Gfod2 Glucose-fructose oxidoreductase domain-containing protein 2, Mus musculus [Q9CYH5]

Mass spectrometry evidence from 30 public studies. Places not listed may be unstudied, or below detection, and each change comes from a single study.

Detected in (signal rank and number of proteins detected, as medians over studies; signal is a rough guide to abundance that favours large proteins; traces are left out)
large intestine  no. 1400 of 7300 (1 study)
stomach  no. 1500 of 7100 (1 study)
hepatoma cells  no. 2700 of 8600 (1 study)
gonadal adipose tissue  no. 2800 of 6400 (1 study)
brain endothelial cells  no. 3100 of 7200 (1 study)
lung  no. 3600 of 9100 (3 studies, 1900 to 6600)
nucleus pulposus  no. 2800 of 4300 (1 study)
adipose tissue  no. 3500 of 6500 (1 study)
midbrain  no. 3400 of 5100 (1 study)
subcutaneous white adipose tissue  no. 4100 of 7100 (2 studies, 3000 to 5200)
hippocampal neurons  no. 4200 of 7300 (2 studies, 3200 to 5100)
kidney  no. 3900 of 5900 (1 study)
liver  no. 4600 of 7900 (2 studies, 3700 to 5600)
glomerulus  no. 4200 of 6300 (1 study)
Hepa 1-6 cells  no. 4800 of 7800 (1 study)
embryonic fibroblasts  no. 4500 of 6700 (1 study)
glomeruli  no. 5500 of 9700 (1 study)
brain  no. 5000 of 7800 (3 studies, 3000 to 5000)
podocytes  no. 4900 of 7400 (1 study)
cortical neurons  no. 4800 of 6900 (3 studies, 3200 to 5400)
striatum  no. 5300 of 7800 (1 study)
primary neurons  no. 6000 of 9200 (1 study)
testis  no. 5800 of 8600 (3 studies, 5500 to 6500)

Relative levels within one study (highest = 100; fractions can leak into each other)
large intestine 100, stomach 91, lung 43, kidney 28, down to brain 11

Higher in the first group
sorted male germ cells from mouse testis | zygotene vs leptotene spermatocytes | 2x (n=3)

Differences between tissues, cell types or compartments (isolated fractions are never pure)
mouse neural stem cells | nucleus vs cytosol | 1.8x lower (n=4)